## Serum metabolites in Swiss Webster mice mono-colonized with Clostridium sporogenes versus germ-free mice

Germ-free Swiss Webster mice were colonized with Clostridium sporogenes alone for four weeks and compared with germ-free controls. C. sporogenes ferments amino acids and reduces tryptophan to indolepropionic acid, a metabolite that can cross into the host's circulation. Serum was analysed by HILIC LC-MS in positive mode.

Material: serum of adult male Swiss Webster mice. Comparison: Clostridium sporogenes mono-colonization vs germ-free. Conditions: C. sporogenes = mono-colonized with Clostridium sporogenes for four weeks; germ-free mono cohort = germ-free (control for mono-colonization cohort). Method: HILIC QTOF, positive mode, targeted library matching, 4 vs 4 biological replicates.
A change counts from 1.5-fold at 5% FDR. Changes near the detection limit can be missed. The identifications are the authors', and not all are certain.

Of 44 compounds tested, 1 was higher and none lower in “C. sporogenes” than in “germ-free mono cohort”.

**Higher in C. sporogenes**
Indolepropionic acid [86x, 4/4 agree]

Indolepropionic acid is a microbe-dependent tryptophan metabolite with no known host biosynthetic route, so germ-free serum contains very little of it. Mice colonized with a community that includes C. sporogenes show a similar rise.